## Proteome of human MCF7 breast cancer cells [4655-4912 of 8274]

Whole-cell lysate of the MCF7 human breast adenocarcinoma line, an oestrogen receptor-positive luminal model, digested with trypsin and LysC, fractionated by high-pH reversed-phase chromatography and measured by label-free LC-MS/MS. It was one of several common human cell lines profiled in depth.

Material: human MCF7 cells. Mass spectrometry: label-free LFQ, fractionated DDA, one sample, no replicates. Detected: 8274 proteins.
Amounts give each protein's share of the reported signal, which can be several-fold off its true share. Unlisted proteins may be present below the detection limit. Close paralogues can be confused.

rank	gene	name	abundance (ppm)
4655	ARL2BP	ADP-ribosylation factor-like protein 2-binding protein	12
4656	WDR73	Integrator complex assembly factor WDR73	12
4657	CCDC90B	Coiled-coil domain-containing protein 90B, mitochondrial	12
4658	SMARCAD1	SWI/SNF-related matrix-associated actin-dependent regulator of chromatin subfamily A containing DEAD/H box 1	12
4659	WWOX	WW domain-containing oxidoreductase	12
4660	RRAGA	Ras-related GTP-binding protein A	12
4661	PTPMT1	Phosphatidylglycerophosphatase and protein-tyrosine phosphatase 1	12
4662	ACBD7	Acyl-CoA-binding domain-containing protein 7	12
4663	BNIP3	BCL2/adenovirus E1B 19 kDa protein-interacting protein 3	12
4664	MICALL2	MICAL-like protein 2	12
4665	CYP24A1	1,25-dihydroxyvitamin D(3) 24-hydroxylase, mitochondrial	12
4666	CTU2	Cytoplasmic tRNA 2-thiolation protein 2	12
4667	SLMAP	Sarcolemmal membrane-associated protein	12
4668	RNF25	E3 ubiquitin-protein ligase RNF25	12
4669	STBD1	Starch-binding domain-containing protein 1	12
4670	GLMN	Glomulin	12
4671	POLR2D	DNA-directed RNA polymerase II subunit RPB4	12
4672	VPS72	Vacuolar protein sorting-associated protein 72 homolog	12
4673	EEIG2	EEIG family member 2	12
4674	BNIP3L	BCL2/adenovirus E1B 19 kDa protein-interacting protein 3-like	12
4675	HMMR	Hyaluronan mediated motility receptor	12
4676	RDH13	Retinol dehydrogenase 13	12
4677	CDK8	Cyclin-dependent kinase 8	12
4678	TRPM7	Transient receptor potential cation channel subfamily M member 7	12
4679	DHX33	ATP-dependent RNA helicase DHX33	12
4680	DMAC1	Distal membrane-arm assembly complex protein 1	12
4681	RBBP9	Serine hydrolase RBBP9	12
4682	ELL	RNA polymerase II elongation factor ELL	12
4683	GRB7	Growth factor receptor-bound protein 7	12
4684	SPPL2A	Signal peptide peptidase-like 2A	12
4685	PARP9	Protein mono-ADP-ribosyltransferase PARP9	12
4686	HMGCL	Hydroxymethylglutaryl-CoA lyase, mitochondrial	12
4687	MID1IP1	Mid1-interacting protein 1	12
4688	UBR1	E3 ubiquitin-protein ligase UBR1	12
4689	TIMP1	Metalloproteinase inhibitor 1	12
4690	TBC1D22A	TBC1 domain family member 22A	12
4691	ANKRD44	Serine/threonine-protein phosphatase 6 regulatory ankyrin repeat subunit B	12
4692	TADA3	Transcriptional adapter 3	12
4693	KHDC4	KH homology domain-containing protein 4	12
4694	FPGS	Folylpolyglutamate synthase, mitochondrial	12
4695	CCNA2	Cyclin-A2	12
4696	CDCA5	Sororin	12
4697	IBA57	Iron-sulfur cluster assembly factor IBA57, mitochondrial	12
4698	AGPAT2	1-acyl-sn-glycerol-3-phosphate acyltransferase beta	12
4699	ANO10	Anoctamin-10	12
4700	MPZL1	Myelin protein zero-like protein 1	12
4701	TRIM37	E3 ubiquitin-protein ligase TRIM37	12
4702	FSD1	Fibronectin type III and SPRY domain-containing protein 1	12
4703	SNRNP27	U4/U6.U5 small nuclear ribonucleoprotein 27 kDa protein	12
4704	PIP5K1A	Phosphatidylinositol 4-phosphate 5-kinase type-1 alpha	12
4705	SYK	Tyrosine-protein kinase SYK	12
4706	CEP350	Centrosome-associated protein 350	12
4707	GRK6	G protein-coupled receptor kinase 6	12
4708	STX17	Syntaxin-17	12
4709	RBMX2	RNA-binding motif protein, X-linked 2	12
4710	MYLK	Myosin light chain kinase, smooth muscle	12
4711	TRAPPC1	Trafficking protein particle complex subunit 1	12
4712	PALLD	Palladin	12
4713	TRMU	Mitochondrial tRNA-specific 2-thiouridylase 1	12
4714	GNPTAB	N-acetylglucosamine-1-phosphotransferase subunits alpha/beta	12
4715	B4DS79	cDNA FLJ56828, highly similar to Adapter-relatedprotein complex 1 beta-1 subunit	12
4716	HNMT	Histamine N-methyltransferase	12
4717	FADS3	Fatty acid desaturase 3	12
4718	MTMR12	Myotubularin-related protein 12	12
4719	HDGFL3	Hepatoma-derived growth factor-related protein 3	12
4720	MYCBP2	E3 ubiquitin-protein ligase MYCBP2	12
4721	ECD	Protein ecdysoneless homolog	12
4722	PNMA1	Paraneoplastic antigen Ma1	12
4723	SLC39A6	Zinc transporter ZIP6	12
4724	SPART	Spartin	12
4725	BAD	Bcl2-associated agonist of cell death	12
4726	PM20D2	Xaa-Arg dipeptidase	12
4727	SDC4	Syndecan-4	12
4728	H6PD	GDH/6PGL endoplasmic bifunctional protein	12
4729	POLR3C	DNA-directed RNA polymerase III subunit RPC3	12
4730	HLA-E	HLA class I histocompatibility antigen, alpha chain E	12
4731	RAPGEF6	Rap guanine nucleotide exchange factor 6	12
4732	CEP170	Centrosomal protein of 170 kDa	12
4733	ZWILCH	Protein zwilch homolog	12
4734	PALS2	Protein PALS2	12
4735	ATXN1L	Ataxin-1-like	12
4736	DTNA	Dystrobrevin alpha	12
4737	MSTO1	Protein misato homolog 1	12
4738	BUD13	BUD13 homolog	12
4739	FOXK2	Forkhead box protein K2	12
4740	ZBTB7B	Zinc finger and BTB domain-containing protein 7B	12
4741	POP4	Ribonuclease P protein subunit p29	12
4742	PDZD11	PDZ domain-containing protein 11	12
4743	MFN2	Mitofusin-2	12
4744	HOMER1	Homer protein homolog 1	12
4745	RAB24	Ras-related protein Rab-24	12
4746	DTWD2	tRNA-uridine aminocarboxypropyltransferase 2	12
4747	AKAP11	A-kinase anchor protein 11	12
4748	ACTR3B	Actin-related protein 3B	12
4749	PITPNC1	Cytoplasmic phosphatidylinositol transfer protein 1	12
4750	TVP23B/TVP23C	Golgi apparatus membrane protein TVP23 homolog B	12
4751	CREB1	Cyclic AMP-responsive element-binding protein 1	12
4752	B3KQ18	Alpha-1,3-mannosyl-glycoprotein 2-beta-N-acetylglucosaminyltransferase	12
4753	TDP1	Tyrosyl-DNA phosphodiesterase 1	12
4754	GDE1	Glycerophosphodiester phosphodiesterase 1	12
4755	IER3IP1	Immediate early response 3-interacting protein 1	12
4756	MFN1	Mitofusin-1	12
4757	SMG6	Telomerase-binding protein EST1A	12
4758	INPP5K	Inositol polyphosphate 5-phosphatase K	12
4759	LRRC41	Leucine-rich repeat-containing protein 41	12
4760	ZDHHC5	Palmitoyltransferase ZDHHC5	12
4761	LMTK2	Serine/threonine-protein kinase LMTK2	12
4762	PPP2R5A	Serine/threonine-protein phosphatase 2A 56 kDa regulatory subunit alpha isoform	11
4763	SDC1	Syndecan-1	11
4764	MAP3K20	Mitogen-activated protein kinase kinase kinase 20	11
4765	RAB3A	Ras-related protein Rab-3A	11
4766	TBL1X	F-box-like/WD repeat-containing protein TBL1X	11
4767	TSPAN15	Tetraspanin-15	11
4768	LDLR	Low-density lipoprotein receptor	11
4769	TAF10	Transcription initiation factor TFIID subunit 10	11
4770	DDX59	Probable ATP-dependent RNA helicase DDX59	11
4771	MGRN1	E3 ubiquitin-protein ligase MGRN1	11
4772	MIS18BP1	Mis18-binding protein 1	11
4773	METTL14	N(6)-adenosine-methyltransferase non-catalytic subunit METTL14	11
4774	FBH1	F-box DNA helicase 1	11
4775	KIF3A	Kinesin-like protein KIF3A	11
4776	RETSAT	All-trans-retinol 13,14-reductase	11
4777	ARMC1	Armadillo repeat-containing protein 1	11
4778	BORCS6	BLOC-1-related complex subunit 6	11
4779	KBTBD4	Kelch repeat and BTB domain-containing protein 4	11
4780	PKD1	Polycystin-1	11
4781	MYO19	Unconventional myosin-XIX	11
4782	ZNF592	Zinc finger protein 592	11
4783	RBFOX2/RBFOX1	RNA binding protein fox-1 homolog 2	11
4784	ACSL4	Long-chain-fatty-acid--CoA ligase 4	11
4785	FOXP1	Forkhead box P1	11
4786	ANAPC4	Anaphase-promoting complex subunit 4	11
4787	BRAP	BRCA1-associated protein	11
4788	CHURC1-FNTB	Protein farnesyltransferase subunit beta	11
4789	IFIH1	Interferon-induced helicase C domain-containing protein 1	11
4790	LETMD1	LETM1 domain-containing protein 1	11
4791	SLC25A25	Mitochondrial adenyl nucleotide antiporter SLC25A25	11
4792	USF1	Upstream stimulatory factor 1	11
4793	FBXL19	F-box/LRR-repeat protein 19	11
4794	COMMD2	COMM domain-containing protein 2	11
4795	MRGBP	MRG/MORF4L-binding protein	11
4796	KLC3	Kinesin light chain 3	11
4797	NUDT8	Mitochondrial coenzyme A diphosphatase NUDT8	11
4798	MED25	Mediator of RNA polymerase II transcription subunit 25	11
4799	MRPL10	Large ribosomal subunit protein uL10m	11
4800	NFRKB	Nuclear factor related to kappa-B-binding protein	11
4801	KIDINS220	Kinase D-interacting substrate of 220 kDa	11
4802	CNOT6L	CCR4-NOT transcription complex subunit 6-like	11
4803	RNASEH2C	Ribonuclease H2 subunit C	11
4804	PIK3R1	Phosphatidylinositol 3-kinase regulatory subunit alpha	11
4805	SNF8	Vacuolar-sorting protein SNF8	11
4806	RPTOR	Regulatory-associated protein of mTOR	11
4807	KATNA1	Katanin p60 ATPase-containing subunit A1	11
4808	TMEM164	Transmembrane protein 164	11
4809	ABCG2	Broad substrate specificity ATP-binding cassette transporter ABCG2	11
4810	ANKRD27	Ankyrin repeat domain-containing protein 27	11
4811	MALSU1	Mitochondrial assembly of ribosomal large subunit protein 1	11
4812	WDR6	tRNA (34-2'-O)-methyltransferase regulator WDR6	11
4813	DYNLT1	Dynein light chain Tctex-type 1	11
4814	IFITM2	IFITM2 protein	11
4815	USP28	Ubiquitin carboxyl-terminal hydrolase 28	11
4816	VMA22	Vacuolar ATPase assembly protein VMA22	11
4817	STEEP1	STING ER exit protein	11
4818	THAP4	Peroxynitrite isomerase THAP4	11
4819	DAXX	Death domain-associated protein 6	11
4820	POU2F1	POU domain, class 2, transcription factor 1	11
4821	TYW5	tRNA wybutosine-synthesizing protein 5	11
4822	SH3BP4	SH3 domain-binding protein 4	11
4823	SLC25A20	Mitochondrial carnitine/acylcarnitine carrier protein	11
4824	FKBP14	Peptidyl-prolyl cis-trans isomerase FKBP14	11
4825	CDC45	Cell division control protein 45 homolog	11
4826	RPS6KA5	Ribosomal protein S6 kinase alpha-5	11
4827	TTC17	Tetratricopeptide repeat protein 17	11
4828	MREG	Melanoregulin	11
4829	ATP11B	Phospholipid-transporting ATPase IF	11
4830	METTL15	12S rRNA N(4)-cytidine methyltransferase METTL15	11
4831	ARHGAP18	Rho GTPase-activating protein 18	11
4832	NSMCE3	Non-structural maintenance of chromosomes element 3 homolog	11
4833	PLXNA1	Plexin-A1	11
4834	MPHOSPH6	M-phase phosphoprotein 6	11
4835	PPCDC	Phosphopantothenoylcysteine decarboxylase	11
4836	SYNE3	Nesprin-3	11
4837	RFT1	Man(5)GlcNAc(2)-PP-dolichol translocation protein RFT1	11
4838	ZFYVE19	Abscission/NoCut checkpoint regulator	11
4839	ACTR8	Actin-related protein 8	11
4840	ASB6	Ankyrin repeat and SOCS box protein 6	11
4841	DERPC	Decreased expression in renal and prostate cancer protein	11
4842	ADAT1	tRNA-specific adenosine deaminase 1	11
4843	GM2A	Ganglioside GM2 activator	11
4844	BCAM	Basal cell adhesion molecule	11
4845	MTX3	Metaxin-3	11
4846	CENPC	Centromere protein C	11
4847	CHN1	N-chimaerin	11
4848	CETN2	Centrin-2	11
4849	CMIP	C-Maf-inducing protein	11
4850	TANC1	Protein TANC1	11
4851	GGPS1	Geranylgeranyl pyrophosphate synthase	11
4852	NXN	Nucleoredoxin	11
4853	UBL3	Ubiquitin-like protein 3	11
4854	CTU1	Cytoplasmic tRNA 2-thiolation protein 1	11
4855	TRAPPC5	Trafficking protein particle complex subunit 5	11
4856	PTGR3	Prostaglandin reductase 3	11
4857	NT5E	5'-nucleotidase	11
4858	RALGAPA2	Ral GTPase-activating protein subunit alpha-2	11
4859	BUB1B	Mitotic checkpoint serine/threonine-protein kinase BUB1 beta	11
4860	HIF1AN	Hypoxia-inducible factor 1-alpha inhibitor	11
4861	HAUS5	HAUS augmin-like complex subunit 5	11
4862	BCL10	B-cell lymphoma/leukemia 10	11
4863	STK38L	Serine/threonine-protein kinase 38-like	11
4864	SAV1	Protein salvador homolog 1	11
4865	PIP4K2B	Phosphatidylinositol 5-phosphate 4-kinase type-2 beta	11
4866	CDKN1B	Cyclin-dependent kinase inhibitor 1B	11
4867	MAP4K3	Mitogen-activated protein kinase kinase kinase kinase 3	11
4868	RANBP6	Ran-binding protein 6	11
4869	PEX3	Peroxisomal biogenesis factor 3	11
4870	VPS37A	Vacuolar protein sorting-associated protein 37A	11
4871	NF2	Merlin	11
4872	PLGRKT	Plasminogen receptor (KT)	11
4873	TMED8	Protein TMED8	11
4874	LRRC7	Leucine-rich repeat-containing protein 7	11
4875	ARMH3	Armadillo-like helical domain-containing protein 3	11
4876	NUBPL	Iron-sulfur cluster transfer protein NUBPL	11
4877	CCDC97	Coiled-coil domain-containing protein 97	11
4878	TCEAL1	Transcription elongation factor A protein-like 1	11
4879	BLOC1S1	Biogenesis of lysosome-related organelles complex 1 subunit 1	11
4880	TMEM38B	Trimeric intracellular cation channel type B	11
4881	MTRES1	Mitochondrial transcription rescue factor 1	11
4882	ADAM15	Disintegrin and metalloproteinase domain-containing protein 15	11
4883	NLRX1	NLR family member X1	11
4884	SLC30A1	Proton-coupled zinc antiporter SLC30A1	11
4885	CNOT11	CCR4-NOT transcription complex subunit 11	11
4886	LRRC8E	Volume-regulated anion channel subunit LRRC8E	11
4887	EFR3A	Protein EFR3 homolog A	11
4888	TSEN54	tRNA-splicing endonuclease subunit Sen54	11
4889	PTER	N-acetyltaurine hydrolase	11
4890	RECQL5	ATP-dependent DNA helicase Q5	11
4891	VPS39	Vam6/Vps39-like protein	10
4892	IQSEC1	IQ motif and SEC7 domain-containing protein 1	10
4893	OSBPL10	Oxysterol-binding protein-related protein 10	10
4894	ATPAF1	ATP synthase mitochondrial F1 complex assembly factor 1	10
4895	RREB1	Ras-responsive element-binding protein 1	10
4896	CARS2	Probable cysteine--tRNA ligase, mitochondrial	10
4897	QSER1	Glutamine and serine-rich protein 1	10
4898	COX11	Cytochrome c oxidase assembly protein COX11, mitochondrial	10
4899	SDHAF2	Succinate dehydrogenase assembly factor 2, mitochondrial	10
4900	FRMD8	FERM domain-containing protein 8	10
4901	INTS8	Integrator complex subunit 8	10
4902	UBL7	Ubiquitin-like protein 7	10
4903	PPP1R18	Phostensin	10
4904	SAP30	Histone deacetylase complex subunit SAP30	10
4905	CCNL1	Cyclin-L1	10
4906	HAUS1	HAUS augmin-like complex subunit 1	10
4907	AFTPH	Aftiphilin	10
4908	PEX1	Peroxisomal ATPase PEX1	10
4909	APOOL	MICOS complex subunit MIC27	10
4910	MAP3K4	Mitogen-activated protein kinase kinase kinase 4	10
4911	HLCS	Biotin--protein ligase	10
4912	MECR	Enoyl-[acyl-carrier-protein] reductase, mitochondrial	10